== Caenorhabditis elegans CELE_T05A12.3 Protein SPT2 homolog ==

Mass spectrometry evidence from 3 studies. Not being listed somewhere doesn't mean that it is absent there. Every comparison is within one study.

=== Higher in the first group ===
- day 6 vs day 0, wild type — insoluble protein aggregates from Caenorhabditis elegans — 2.2x (n=3)
- cisplatin (300 ug/ml, 6 h) vs untreated — 1-day-old adult Caenorhabditis elegans wild-type worms — 2.5x (n=4)
- cisplatin (300 ug/ml, 6 h) vs untreated, in sek-1 mutants — 1-day-old adult Caenorhabditis elegans sek-1 mutant worms — 1.4x (n=4)

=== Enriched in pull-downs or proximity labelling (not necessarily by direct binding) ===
- DAF-16::TurboID pull-down in daf-2(e1370) vs control line pull-down — streptavidin pull-downs of biotinylated proteins from whole Caenorhabditis elegans animals — quantified only in DAF-16 daf-2 (n=3)